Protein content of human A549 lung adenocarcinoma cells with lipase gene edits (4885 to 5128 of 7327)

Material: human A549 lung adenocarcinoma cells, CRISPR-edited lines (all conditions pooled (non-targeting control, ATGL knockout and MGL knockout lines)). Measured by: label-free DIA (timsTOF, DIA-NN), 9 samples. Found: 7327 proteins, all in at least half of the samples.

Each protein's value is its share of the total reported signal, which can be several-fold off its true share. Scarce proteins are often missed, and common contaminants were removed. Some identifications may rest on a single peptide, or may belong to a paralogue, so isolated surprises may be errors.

Rho guanine nucleotide exchange factor 11 (ARHGEF11) [O15085]: 18 ppm; Dolichyl-diphosphooligosaccharide--protein glycosyltransferase subunit TUSC3 (TUSC3) [Q13454]: 18 ppm; Cytochrome P450 20A1 (CYP20A1) [Q6UW02]: 18 ppm; Protein FAM3A (FAM3A) [P98173]: 18 ppm; Low-density lipoprotein receptor-related protein 10 (LRP10) [Q7Z4F1]: 17 ppm, found in 8 of 9; Borealin (CDCA8) [Q53HL2]: 17 ppm; Myosin light chain kinase, smooth muscle (MYLK) [Q15746]: 17 ppm; Lon protease homolog 2, peroxisomal (LONP2) [Q86WA8]: 17 ppm; Transmembrane protein 87B (TMEM87B) [Q96K49]: 17 ppm; COX assembly mitochondrial protein homolog (CMC1) [Q7Z7K0]: 17 ppm; Phosphatidylinositol 3,4,5-trisphosphate 3-phosphatase and dual-specificity protein phosphatase PTEN (PTEN) [P60484]: 17 ppm; tRNA endonuclease ANKZF1 (ANKZF1) [Q9H8Y5]: 17 ppm; Dual specificity mitogen-activated protein kinase kinase 7 (MAP2K7) [O14733]: 17 ppm; Neurobeachin-like protein 2 (NBEAL2) [Q6ZNJ1]: 17 ppm; GPI-anchor transamidase component GPAA1 (GPAA1) [O43292]: 17 ppm, found in 8 of 9.
Inositol polyphosphate 5-phosphatase K (INPP5K) [Q9BT40]: 17 ppm; Coiled-coil domain-containing protein 102A (CCDC102A) [Q96A19]: 17 ppm, found in 8 of 9; Dimethyladenosine transferase 1, mitochondrial (TFB1M) [Q8WVM0]: 17 ppm, found in 8 of 9; Chaperone Ric-8B (RIC8B) [Q9NVN3]: 17 ppm; Distal membrane-arm assembly complex protein 1 (DMAC1) [Q96GE9]: 17 ppm, found in 8 of 9; MAX gene-associated protein (MGA) [Q8IWI9]: 17 ppm; Trinucleotide repeat-containing gene 6B protein (TNRC6B) [Q9UPQ9]: 17 ppm; Cdc42 effector protein 1 (CDC42EP1) [Q00587]: 17 ppm; Ubiquitin carboxyl-terminal hydrolase 19 (USP19) [O94966]: 17 ppm; Glutathione-specific gamma-glutamylcyclotransferase 2 (CHAC2) [Q8WUX2]: 17 ppm; NF-kappa-B inhibitor alpha (NFKBIA) [P25963]: 17 ppm, found in 8 of 9; E3 ubiquitin-protein ligase MGRN1 (MGRN1) [O60291]: 17 ppm; Probable ATP-dependent RNA helicase DDX59 (DDX59) [Q5T1V6]: 17 ppm; WD repeat domain phosphoinositide-interacting protein 2 (WIPI2) [Q9Y4P8]: 17 ppm, found in 8 of 9; Sarcolemmal membrane-associated protein (SLMAP) [Q14BN4]: 17 ppm.
Polyprenol dehydrogenase (DHRSX) [Q8N5I4]: 17 ppm; Peroxisomal bifunctional enzyme (EHHADH) [Q08426]: 17 ppm; tRNA-splicing endonuclease subunit Sen15 (TSEN15) [Q8WW01]: 17 ppm; Xyloside xylosyltransferase 1 (XXYLT1) [Q8NBI6]: 17 ppm; Protein O-glucosyltransferase 2 (POGLUT2) [Q6UW63]: 17 ppm; Calpain-7 (CAPN7) [Q9Y6W3]: 17 ppm; Programmed cell death protein 2 (PDCD2) [Q16342]: 17 ppm; mRNA decay activator protein ZFP36L1 (ZFP36L1) [Q07352]: 17 ppm; Deoxyguanosine kinase, mitochondrial (DGUOK) [Q16854]: 17 ppm; Mediator of RNA polymerase II transcription subunit 4 (MED4) [Q9NPJ6]: 17 ppm; Protein FAM76B (FAM76B) [Q5HYJ3]: 17 ppm; Unconventional myosin-IXb (MYO9B) [Q13459]: 17 ppm; Nestin (NES) [P48681]: 17 ppm; Cleavage and polyadenylation specificity factor subunit 4 (CPSF4) [O95639]: 17 ppm; Kinesin-like protein KIF16B (KIF16B) [Q96L93]: 17 ppm.
MORC family CW-type zinc finger protein 4 (MORC4) [Q8TE76]: 17 ppm; Histone-lysine N-methyltransferase SETMAR (SETMAR) [Q53H47]: 17 ppm; Zinc finger Y-chromosomal protein (ZFY/ZFX) [P08048]: 17 ppm, found in 8 of 9; Histone-lysine N-methyltransferase 2A (KMT2A) [Q03164]: 17 ppm; Mediator of RNA polymerase II transcription subunit 22 (MED22) [Q15528]: 17 ppm; Ubiquinone biosynthesis monooxygenase COQ6, mitochondrial (COQ6) [Q9Y2Z9]: 17 ppm; Inhibitor of nuclear factor kappa-B kinase subunit alpha (CHUK) [O15111]: 17 ppm; R-spondin-3 (RSPO3) [Q9BXY4]: 17 ppm; Sialate O-acetylesterase (SIAE) [Q9HAT2]: 17 ppm; Suppressor of fused homolog (SUFU) [Q9UMX1]: 17 ppm; ADP-ribosylation factor-binding protein GGA2 (GGA2) [Q9UJY4]: 17 ppm; Ufm1-specific protease 2 (UFSP2) [Q9NUQ7]: 17 ppm, found in 8 of 9; Centrosomal protein of 41 kDa (CEP41) [Q9BYV8]: 17 ppm; Zinc finger CCCH-type with G patch domain-containing protein (ZGPAT) [Q8N5A5]: 17 ppm; Plexin-A1 (PLXNA1) [Q9UIW2]: 17 ppm.
Zinc finger MIZ domain-containing protein 2 (ZMIZ2) [Q8NF64]: 17 ppm; Histone-lysine N-methyltransferase NSD3 (NSD3) [Q9BZ95]: 17 ppm; Fermitin family homolog 3 (FERMT3) [Q86UX7]: 17 ppm; RING finger and SPRY domain-containing protein 1 (RSPRY1) [Q96DX4]: 17 ppm; Kynurenine--oxoglutarate transaminase 1 (KYAT1) [Q16773]: 17 ppm; E3 ubiquitin-protein ligase RNF10 (RNF10) [Q8N5U6]: 17 ppm; Mitochondrial fission process protein 1 (MTFP1) [Q9UDX5]: 17 ppm; Refilin-B (RFLNB) [Q8N5W9]: 17 ppm; Serine hydrolase BPHL (BPHL) [Q86WA6]: 17 ppm; Cytochrome b-245 chaperone 1 (CYBC1) [Q9BQA9]: 17 ppm; Leukocyte receptor cluster member 9 (LENG9) [Q96B70]: 17 ppm; 3-oxoacyl-[acyl-carrier-protein] reductase (CBR4) [Q8N4T8]: 17 ppm; ATP-dependent RNA helicase DDX19B (DDX19B) [Q9UMR2]: 17 ppm, found in 8 of 9; Myocyte-specific enhancer factor 2A (MEF2A) [Q02078]: 17 ppm; Cerebellar degeneration-related protein 2-like (CDR2L) [Q86X02]: 17 ppm.
Phosphatidylserine synthase 1 (PTDSS1) [P48651]: 17 ppm; DNA topoisomerase 3-alpha (TOP3A) [Q13472]: 17 ppm; Zinc finger protein RFP (TRIM27) [P14373]: 17 ppm; Tetraspanin-4 (TSPAN4) [O14817]: 17 ppm; DnaJ homolog subfamily C member 21 (DNAJC21) [Q5F1R6]: 17 ppm; NEDD8 ultimate buster 1 (NUB1) [Q9Y5A7]: 17 ppm; ER degradation-enhancing alpha-mannosidase-like protein 3 (EDEM3) [Q9BZQ6]: 17 ppm; AT-rich interactive domain-containing protein 4B (ARID4B) [Q4LE39]: 17 ppm; Lysosomal alpha-mannosidase (MAN2B1) [O00754]: 17 ppm; ATP synthase F(0) complex subunit j, mitochondrial (ATP5MJ) [P56378]: 17 ppm; General transcription and DNA repair factor IIH helicase subunit XPD (ERCC2) [P18074]: 17 ppm, found in 8 of 9; Nuclear receptor coactivator 7 (NCOA7) [Q8NI08]: 17 ppm; Phospholipid scramblase 3 (PLSCR3) [Q9NRY6]: 17 ppm, found in 8 of 9; Centromere protein F (CENPF) [P49454]: 17 ppm; RNA-binding protein with multiple splicing 2 (RBPMS2) [Q6ZRY4]: 17 ppm.
Holliday junction recognition protein (HJURP) [Q8NCD3]: 17 ppm; Rho GTPase-activating protein 26 (ARHGAP26) [Q9UNA1]: 17 ppm; Vesicle-trafficking protein SEC22a (SEC22A) [Q96IW7]: 17 ppm; Calcium-transporting ATPase type 2C member 1 (ATP2C1) [P98194]: 17 ppm; Ras-related protein Rab-2B (RAB2B) [Q8WUD1]: 17 ppm; E3 ubiquitin-protein ligase TRIM33 (TRIM33) [Q9UPN9]: 17 ppm; HMG box transcription factor BBX (BBX) [Q8WY36]: 17 ppm; Ras GTPase-activating protein nGAP (RASAL2) [Q9UJF2]: 17 ppm; Protein SYS1 homolog (SYS1) [Q8N2H4]: 17 ppm; Syntaxin-2 (STX2) [P32856]: 17 ppm; Pantothenate kinase 2, mitochondrial (PANK2) [Q9BZ23]: 17 ppm; UPF0415 protein C7orf25 (C7orf25) [Q9BPX7]: 17 ppm; Centrosomal protein of 135 kDa (CEP135) [Q66GS9]: 17 ppm; Kinesin-like protein KIF20A (KIF20A) [O95235]: 17 ppm; Autophagy protein 5 (ATG5) [Q9H1Y0]: 17 ppm.
STAGA complex 65 subunit gamma (SUPT7L) [O94864]: 17 ppm; Serine/threonine-protein kinase D2 (PRKD2) [Q9BZL6]: 17 ppm, found in 8 of 9; Tubulin beta-2B chain (TUBB2B) [Q9BVA1]: 17 ppm; Insulin-like growth factor 2 (IGF2) [P01344]: 17 ppm; Protein jagged-1 (JAG1) [P78504]: 17 ppm; Probable RNA polymerase II nuclear localization protein SLC7A6OS (SLC7A6OS) [Q96CW6]: 17 ppm; Very long chain fatty acid elongase 5 (ELOVL5) [Q9NYP7]: 17 ppm, found in 8 of 9; Katanin p60 ATPase-containing subunit A1 (KATNA1) [O75449]: 17 ppm; Ubiquitin carboxyl-terminal hydrolase 36 (USP36) [Q9P275]: 17 ppm; Large ribosomal subunit protein eL39 (RPL39/RPL39P5) [P62891]: 17 ppm, found in 8 of 9; Divergent protein kinase domain 2A (DIPK2A) [Q8NDZ4]: 17 ppm; BRCA1-associated protein (BRAP) [Q7Z569]: 17 ppm; MYND-type zinc finger-containing chromatin reader ZMYND8 (ZMYND8) [Q9ULU4]: 17 ppm; Calcium uptake protein 2, mitochondrial (MICU2) [Q8IYU8]: 17 ppm; ATPase family AAA domain-containing protein 5 (ATAD5) [Q96QE3]: 17 ppm.
Katanin p80 WD40 repeat-containing subunit B1 (KATNB1) [Q9BVA0]: 17 ppm; Condensin-2 complex subunit D3 (NCAPD3) [P42695]: 17 ppm; CDK2-associated and cullin domain-containing protein 1 (CACUL1) [Q86Y37]: 17 ppm; Microtubule-associated protein 1A (MAP1A) [P78559]: 16 ppm; Heat shock 70 kDa protein 13 (HSPA13) [P48723]: 16 ppm; DNA-directed RNA polymerase I subunit RPA12 (POLR1H) [Q9P1U0]: 16 ppm; Actin maturation protease (ACTMAP) [Q5BKX5]: 16 ppm; Dymeclin (DYM) [Q7RTS9]: 16 ppm; Vacuolar protein sorting-associated protein 26C (VPS26C) [O14972]: 16 ppm; Zinc finger CCHC domain-containing protein 3 (ZCCHC3) [Q9NUD5]: 16 ppm; Mucin-13 (MUC13) [Q9H3R2]: 16 ppm, found in 7 of 9; Conserved oligomeric Golgi complex subunit 3 (COG3) [Q96JB2]: 16 ppm; Tight junction-associated protein 1 (TJAP1) [Q5JTD0]: 16 ppm; Mitotic deacetylase-associated SANT domain protein (MIDEAS) [Q6PJG2]: 16 ppm; CXXC-type zinc finger protein 1 (CXXC1) [Q9P0U4]: 16 ppm.
Cell division cycle-associated protein 2 (CDCA2) [Q69YH5]: 16 ppm; ADP-ribosylation factor-like protein 6-interacting protein 6 (ARL6IP6) [Q8N6S5]: 16 ppm; Growth factor receptor-bound protein 7 (GRB7) [Q14451]: 16 ppm; Thyroid transcription factor 1-associated protein 26 (CCDC59) [Q9P031]: 16 ppm; Solute carrier family 53 member 1 (XPR1) [Q9UBH6]: 16 ppm; CAP-Gly domain-containing linker protein 2 (CLIP2) [Q9UDT6]: 16 ppm; Mitotic checkpoint serine/threonine-protein kinase BUB1 beta (BUB1B) [O60566]: 16 ppm; Glutamine amidotransferase-like class 1 domain-containing protein 1 (GATD1) [Q8NB37]: 16 ppm; Glutathione S-transferase Mu 4 (GSTM4) [Q03013]: 16 ppm; Endoplasmic reticulum mannosyl-oligosaccharide 1,2-alpha-mannosidase (MAN1B1) [Q9UKM7]: 16 ppm; Dehydrodolichyl diphosphate synthase complex subunit DHDDS (DHDDS) [Q86SQ9]: 16 ppm; Wings apart-like protein homolog (WAPL) [Q7Z5K2]: 16 ppm; Conserved oligomeric Golgi complex subunit 1 (COG1) [Q8WTW3]: 16 ppm; Peroxisomal ATPase PEX6 (PEX6) [Q13608]: 16 ppm; Apoptotic protease-activating factor 1 (APAF1) [O14727]: 16 ppm.
Eukaryotic elongation factor 2 kinase (EEF2K) [O00418]: 16 ppm; Vesicle transport protein SFT2C (SFT2D3) [Q587I9]: 16 ppm; Mediator of RNA polymerase II transcription subunit 20 (MED20) [Q9H944]: 16 ppm; C-type mannose receptor 2 (MRC2) [Q9UBG0]: 16 ppm; Ras-related C3 botulinum toxin substrate 3 (RAC3) [P60763]: 16 ppm, found in 8 of 9; BUD13 homolog (BUD13) [Q9BRD0]: 16 ppm; Neutral amino acid transporter A (SLC1A4) [P43007]: 16 ppm; Protein phosphatase 1F (PPM1F) [P49593]: 16 ppm; Cell division cycle-associated protein 3 (CDCA3) [Q99618]: 16 ppm; Probable ATP-dependent RNA helicase DHX40 (DHX40) [Q8IX18]: 16 ppm; DNA polymerase epsilon catalytic subunit A (POLE) [Q07864]: 16 ppm; Complex I assembly factor TMEM126B, mitochondrial (TMEM126B) [Q8IUX1]: 16 ppm, found in 8 of 9; Charged multivesicular body protein 4c (CHMP4C) [Q96CF2]: 16 ppm; NFX1-type zinc finger-containing protein 1 (ZNFX1) [Q9P2E3]: 16 ppm; Cell division control protein 45 homolog (CDC45) [O75419]: 16 ppm.
Tudor and KH domain-containing protein (TDRKH) [Q9Y2W6]: 16 ppm; GDP-D-glucose phosphorylase 1 (GDPGP1) [Q6ZNW5]: 16 ppm; Hydroxymethylglutaryl-CoA lyase, mitochondrial (HMGCL) [P35914]: 16 ppm; Actin remodeling regulator NHS (NHS) [Q6T4R5]: 16 ppm; Menin (MEN1) [O00255]: 16 ppm; Sterile alpha motif domain-containing protein 1 (SAMD1) [Q6SPF0]: 16 ppm; Transcription factor E3 (TFE3) [P19532]: 16 ppm, found in 8 of 9; Serine/threonine-protein kinase 32C (STK32C) [Q86UX6]: 16 ppm; Nuclear receptor subfamily 2 group F member 6 (NR2F6) [P10588]: 16 ppm; Protein zyg-11 homolog B (ZYG11B) [Q9C0D3]: 16 ppm; Abl interactor 2 (ABI2) [Q9NYB9]: 16 ppm; Ribonuclease P protein subunit p29 (POP4) [O95707]: 16 ppm; Dihydropyrimidinase-related protein 4 (DPYSL4) [O14531]: 16 ppm; Protein CASC3 (CASC3) [O15234]: 16 ppm; Polycomb complex protein BMI-1 (BMI1) [P35226]: 16 ppm.
Protein diaphanous homolog 3 (DIAPH3) [Q9NSV4]: 16 ppm; GDH/6PGL endoplasmic bifunctional protein (H6PD) [O95479]: 16 ppm; Guanine nucleotide-binding protein G(I)/G(S)/G(O) subunit gamma-10 (GNG10) [P50151]: 16 ppm; Ribonuclease P protein subunit p21 (RPP21) [Q9H633]: 16 ppm; Malonate--CoA ligase ACSF3, mitochondrial (ACSF3) [Q4G176]: 16 ppm; N-acetylgalactosamine-6-sulfatase (GALNS) [P34059]: 16 ppm, found in 8 of 9; Transcription factor Sp1 (SP1) [P08047]: 16 ppm; POU domain, class 2, transcription factor 1 (POU2F1) [P14859]: 16 ppm; Kinesin-like protein KIF3B (KIF3B) [O15066]: 16 ppm; Casein kinase I isoform epsilon (CSNK1E) [P49674]: 16 ppm; [Pyruvate dehydrogenase (acetyl-transferring)] kinase isozyme 3, mitochondrial (PDK3) [Q15120]: 16 ppm; Probable ATP-dependent RNA helicase DHX35 (DHX35) [Q9H5Z1]: 16 ppm; Laminin subunit beta-2 (LAMB2) [P55268]: 16 ppm; Pseudouridylate synthase RPUSD4, mitochondrial (RPUSD4) [Q96CM3]: 16 ppm; TNFAIP3-interacting protein 1 (TNIP1) [Q15025]: 16 ppm.
Zinc finger protein 830 (ZNF830) [Q96NB3]: 16 ppm, found in 8 of 9; FYVE and coiled-coil domain-containing protein 1 (FYCO1) [Q9BQS8]: 16 ppm; PHD finger protein 3 (PHF3) [Q92576]: 16 ppm; Ubiquitin carboxyl-terminal hydrolase 22 (USP22) [Q9UPT9]: 16 ppm, found in 7 of 9; Spindle and kinetochore-associated protein 3 (SKA3) [Q8IX90]: 16 ppm; Proton-activated chloride channel (PACC1) [Q9H813]: 16 ppm; Plakophilin-2 (PKP2) [Q99959]: 16 ppm; Breast carcinoma-amplified sequence 1 (BCAS1) [O75363]: 16 ppm; Histone RNA hairpin-binding protein (SLBP) [Q14493]: 16 ppm, found in 8 of 9; Tolloid-like protein 2 (TLL2) [Q9Y6L7]: 16 ppm; Glomulin (GLMN) [Q92990]: 16 ppm; Transcription factor Dp-1 (TFDP1) [Q14186]: 16 ppm; Ragulator complex protein LAMTOR2 (LAMTOR2) [Q9Y2Q5]: 16 ppm; Histone-lysine N-methyltransferase 2B (KMT2B) [Q9UMN6]: 16 ppm; NADH dehydrogenase [ubiquinone] 1 beta subcomplex subunit 6 (NDUFB6) [O95139]: 16 ppm, found in 5 of 9.
Tumor necrosis factor receptor superfamily member 6 (FAS) [P25445]: 16 ppm; KAT8 regulatory NSL complex subunit 1 (KANSL1) [Q7Z3B3]: 16 ppm; Probable U3 small nucleolar RNA-associated protein 11 (UTP11) [Q9Y3A2]: 16 ppm; Thioredoxin reductase 2, mitochondrial (TXNRD2) [Q9NNW7]: 16 ppm; Ribosomal RNA processing protein 36 homolog (RRP36) [Q96EU6]: 16 ppm; Translational activator of cytochrome c oxidase 1 (TACO1) [Q9BSH4]: 16 ppm; ATP-dependent DNA helicase Q4 (RECQL4) [O94761]: 16 ppm; Atrophin-1 (ATN1) [P54259]: 16 ppm, found in 8 of 9; Cyclin-T1 (CCNT1) [O60563]: 16 ppm; Coatomer subunit zeta-2 (COPZ2) [Q9P299]: 16 ppm, found in 8 of 9; Fibrillin-2 (FBN2) [P35556]: 16 ppm; ATPase MORC2 (MORC2) [Q9Y6X9]: 16 ppm, found in 8 of 9; 8-oxo-dGDP phosphatase NUDT18 (NUDT18) [Q6ZVK8]: 16 ppm; Protein FAM83G (FAM83G) [A6ND36]: 16 ppm; Homeobox protein TGIF1 (TGIF1) [Q15583]: 16 ppm.
Mitochondrial fission regulator 1 (MTFR1) [Q15390]: 16 ppm; RAD51-associated protein 1 (RAD51AP1) [Q96B01]: 16 ppm; Beta-1,4-glucuronyltransferase 1 (B4GAT1) [O43505]: 16 ppm; H/ACA ribonucleoprotein complex non-core subunit NAF1 (NAF1) [Q96HR8]: 16 ppm, found in 7 of 9; Protein KIBRA (WWC1) [Q8IX03]: 16 ppm; Carbohydrate sulfotransferase 14 (CHST14) [Q8NCH0]: 16 ppm; Acetyl-coenzyme A synthetase 2-like, mitochondrial (ACSS1) [Q9NUB1]: 16 ppm; Protein EFR3 homolog A (EFR3A) [Q14156]: 16 ppm; Membrane-associated tyrosine- and threonine-specific cdc2-inhibitory kinase (PKMYT1) [Q99640]: 16 ppm, found in 8 of 9; Protein mono-ADP-ribosyltransferase PARP12 (PARP12) [Q9H0J9]: 16 ppm; Kinesin-like protein KIF13A (KIF13A) [Q9H1H9]: 16 ppm; Merlin (NF2) [P35240]: 16 ppm; Mitochondrial basic amino acids transporter (SLC25A29) [Q8N8R3]: 16 ppm; Box C/D snoRNA protein 1 (ZNHIT6) [Q9NWK9]: 16 ppm; Cullin-7 (CUL7) [Q14999]: 16 ppm, found in 8 of 9.
Zinc finger protein AEBP2 (AEBP2) [Q6ZN18]: 16 ppm, found in 8 of 9; Sialidase-1 (NEU1) [Q99519]: 16 ppm; Ribitol 5-phosphate transferase FKRP (FKRP) [Q9H9S5]: 16 ppm; WD repeat domain-containing protein 83 (WDR83) [Q9BRX9]: 16 ppm.